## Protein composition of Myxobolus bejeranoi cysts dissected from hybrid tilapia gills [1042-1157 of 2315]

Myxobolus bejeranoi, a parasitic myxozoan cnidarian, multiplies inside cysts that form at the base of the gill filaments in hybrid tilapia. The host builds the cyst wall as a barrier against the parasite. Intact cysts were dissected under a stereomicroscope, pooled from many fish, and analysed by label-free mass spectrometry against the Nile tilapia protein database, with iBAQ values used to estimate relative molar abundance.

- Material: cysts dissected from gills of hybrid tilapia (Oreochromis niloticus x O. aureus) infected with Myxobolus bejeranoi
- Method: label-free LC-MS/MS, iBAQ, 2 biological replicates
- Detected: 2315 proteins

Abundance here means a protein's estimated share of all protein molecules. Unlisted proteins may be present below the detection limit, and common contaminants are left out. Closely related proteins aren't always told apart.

- sae1 (SUMO1 activating en) | 65 ppm
- ivd (isovaleryl-CoA dehy) | 65 ppm
- C_TRINITY_DN1994_c0_g1_i1_i1.p1 | 64 ppm
- ENSONIP00000022073.1 (hydroxyacyl-CoA dehydrogenase) | 64 ppm
- ndufs2 (NADH:ubiquinone oxi) | 64 ppm
- ENSONIP00000005309.2 (alpha-2-macroglobulin) | 64 ppm
- psmd3 (proteasome 26S subu) | 64 ppm
- B_TRINITY_DN54004_c0_g1_i1_i1.p1 | 64 ppm
- sf3b3 (splicing factor 3b su) | 64 ppm
- RAB5C (ras-related protein) | 64 ppm
- cetp (cholesteryl ester tra) | 64 ppm
- pak2a (serine/threonine-p) | 64 ppm
- ENSONIP00000077880.1 | 64 ppm
- btf3 (basic transcription) | 64 ppm
- zgc:153317 (linkage group) | 63 ppm
- trappc3 (trafficking prot) | 63 ppm
- myh7ba (myosin-7) | 63 ppm
- ENSONIP00000038910.1 (myosin heavy chain, fast skeletal mu) | 63 ppm
- ola1 (obg-like ATPase 1) | 63 ppm
- ENSONIP00000062629.1 (ubiquitin C-terminal hydrolase L3) | 63 ppm
- sfxn3 (sideroflexin-1) | 63 ppm
- B_TRINITY_DN55591_c0_g1_i1_i1.p1 | 63 ppm
- tpp1 (tripeptidyl peptida) | 62 ppm
- ENSONIP00000005953.2 | 62 ppm
- pklr (pyruvate kinase L/R) | 62 ppm
- snx3 (sorting nexin 3) | 62 ppm
- ENSONIP00000075018.1 (protein phosphatase, Mg2+/Mn2+ depend) | 62 ppm
- ENSONIP00000016192.2 (atrial natriuretic peptide receptor 2) | 62 ppm
- ENSONIP00000019332.2 | 61 ppm
- otub1b (OTU deubiquitinase,) | 61 ppm
- scin (scinderin) | 61 ppm
- fkbp3 (FKBP prolyl isomera) | 61 ppm
- tfg (trafficking from ER) | 61 ppm
- cbr1 (Oreochromis niloticus) | 61 ppm
- sec22bb (vesicle-traffic) | 60 ppm
- ENSONIP00000062490.1 (eukaryotic translation initiation f) | 60 ppm
- nt5c2l1 (5-nucleotidase,) | 60 ppm
- ndufa7 (NADH:ubiquinone o) | 60 ppm
- tmed2 (transmembrane p24 t) | 60 ppm
- snap23.1 (synaptosome as) | 60 ppm
- NDUFB1 (NADH:ubiquinone o) | 60 ppm
- acaa2 (acetyl-CoA acyltra) | 59 ppm
- cavin2b (caveolae associ) | 59 ppm
- pglyrp2 (N-acetylmuramoyl) | 59 ppm
- NDUFA13 (NADH:ubiquinone) | 59 ppm
- gpx4b (phospholipid hydr) | 59 ppm
- pdcd4a (programmed cell de) | 59 ppm
- ENSONIP00000018938.1 (interleukin 16) | 59 ppm
- eprs1 (glutamyl-prolyl-tRN) | 58 ppm
- etfb (electron transfer f) | 58 ppm
- ENSONIP00000069048.1 (charged multivesicular body protein 4) | 58 ppm
- ndufs6 (NADH:ubiquinone) | 58 ppm
- npc2.1 (NPC intracellular) | 58 ppm
- PCBP2 (poly(rC)-binding pro) | 58 ppm
- ENSONIP00000005663.2 | 58 ppm
- qdpra (quinoid dihydropte) | 57 ppm
- prkcsh (protein kinase C s) | 57 ppm
- ndufa6 (NADH:ubiquinone ox) | 57 ppm
- eif3c (eukaryotic transla) | 57 ppm
- fam49a (protein FAM49A) | 57 ppm
- ENSONIP00000056997.1 (eukaryotic translation elongation fa) | 57 ppm
- gspt1l (eukaryotic peptide cha) | 57 ppm
- hcls1 (src substrate cor) | 57 ppm
- nop10 (NOP10 ribonucleopr) | 57 ppm
- calub (calumenin-B) | 57 ppm
- cavin4a (caveolae-associ) | 56 ppm
- D_TRINITY_DN23377_c0_g1_i1_i1.p1 | 56 ppm
- ENSONIP00000019080.1 (complement component C7) | 56 ppm
- rbm4.3 (RNA-binding protein) | 56 ppm
- csrp1a (cysteine and gly) | 56 ppm
- tufm (Tu translation elon) | 56 ppm
- api5 (apoptosis inhibitor) | 55 ppm
- cct4 (chaperonin containing) | 55 ppm
- nop58 (NOP58 ribonucleoprotei) | 55 ppm
- ENSONIP00000025887.1 (rho-related GTP-binding protein RhoG) | 55 ppm
- STX12 (syntaxin 12) | 55 ppm
- ndufs3 (NADH:ubiquinone oxid) | 55 ppm
- B_TRINITY_DN58406_c0_g1_i1_i1.p1 | 55 ppm
- uap1l1 (UDP-N-acetylhexosam) | 55 ppm
- hars (histidyl-tRNA syntheta) | 55 ppm
- spcs3 (signal peptidase comp) | 55 ppm
- timm8a (translocase of in) | 55 ppm
- fkbp1b (FKBP prolyl isomer) | 55 ppm
- B_TRINITY_DN54682_c0_g1_i1_i1.p1 | 54 ppm
- acads (acyl-CoA dehydrogena) | 54 ppm
- oxsr1a (oxidative stress re) | 54 ppm
- casp3a (caspase 3, apoptos) | 54 ppm
- farsa (phenylalanyl-tRNA sy) | 53 ppm
- DHRS11 (dehydrogenase/re) | 53 ppm
- hspb1 (heat shock protein) | 53 ppm
- C_TRINITY_DN287_c0_g1_i1_i1.p1 | 53 ppm
- rps6ka3b (ribosomal protein) | 53 ppm
- alyref (Aly/REF export fac) | 53 ppm
- gmppb (GDP-mannose pyropho) | 53 ppm
- ENSONIP00000057388.1 | 53 ppm
- C_TRINITY_DN1242_c0_g1_i1_i1.p1 | 53 ppm
- hnrnpub (heterogeneous nuclea) | 53 ppm
- ENSONIP00000062563.1 | 53 ppm
- hnrnpl2 (heterogeneous n) | 52 ppm
- nfyc (nuclear transcript) | 52 ppm
- RAB8A (RAB8A, member RAS) | 52 ppm
- homer2 (homer scaffold pr) | 52 ppm
- syncrip (synaptotagmin b) | 52 ppm
- myo1cb (myosin IC) | 52 ppm
- B_TRINITY_DN59167_c0_g1_i2_i1.p1 | 52 ppm
- C_TRINITY_DN248346_c0_g1_i1_i1.p1 | 52 ppm
- comtd1 (catechol-O-methy) | 52 ppm
- crip2 (cysteine-rich prot) | 52 ppm
- C_TRINITY_DN4576_c0_g1_i1_i1.p1 | 52 ppm
- kars1 (lysyl-tRNA syntheta) | 51 ppm
- myh11a (myosin heavy chain) | 51 ppm
- CTNND1 (catenin delta-1) | 51 ppm
- lck (Oreochromis niloticu) | 51 ppm
- fam167a (family with sequen) | 51 ppm
- ENSONIP00000033968.1 (alcohol dehydrogenase 5) | 51 ppm
- txndc5 (thioredoxin domain) | 51 ppm